## ZMO0571, Binding-protein-dependent transport systems inner membrane component in Zymomonas mobilis

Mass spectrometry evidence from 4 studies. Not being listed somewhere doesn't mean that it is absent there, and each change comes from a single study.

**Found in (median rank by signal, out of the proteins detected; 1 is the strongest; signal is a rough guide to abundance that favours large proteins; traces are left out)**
• cultured cells	#1100 of 1600 (2 studies, 1000 to 1200)

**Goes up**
• cell pellets of Zymomonas mobilis ZM4 expressing Caulobacter crescentus glycosyl hydrolase GH3 | cellobiose-adapted growth vs glucose growth | 2× (n=3)
• extracellular fraction (culture supernatant) of Zymomonas mobilis ZM4 expressing Caulobacter crescentus glycosyl hydrolase GH3 | cellobiose-adapted growth vs glucose growth | 1.9× (n=3)
• anaerobic minimal-medium cultures of Zymomonas mobilis ZM4 grown on glucose | 6 h vs first sample during ammonium-limited shift to N2 fixation | 2.2× (n=3)
• Zymomonas mobilis ZM4 cultures grown anaerobically | 0.3 M ethanol vs untreated minimal medium | 1.9× (n=3)

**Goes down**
• Zymomonas mobilis ZM4 cells grown in rich medium with glucose | aerobic vs anaerobic growth, rich medium, growth phase | 1.7× (n=3)
• Zymomonas mobilis ZM4 cells grown in rich medium with glucose | aerobic vs anaerobic growth, rich medium, stationary phase | 2× (n=3)
• Zymomonas mobilis ZM4 cells grown in minimal medium with glucose vs Zymomonas mobilis ZM4 cells grown in rich medium with glucose | minimal vs rich medium, anaerobic, growth phase | 1.6× (n=3)
• Zymomonas mobilis ZM4 cultures grown anaerobically | 25% hydrolysate vs minimal medium | 1.9× (n=3)
• Zymomonas mobilis ZM4 cultures grown anaerobically | 50% hydrolysate vs minimal medium | 3.1× (n=3)
• Zymomonas mobilis ZM4 cultures grown anaerobically | 100% hydrolysate vs minimal medium | 4.9× (n=3)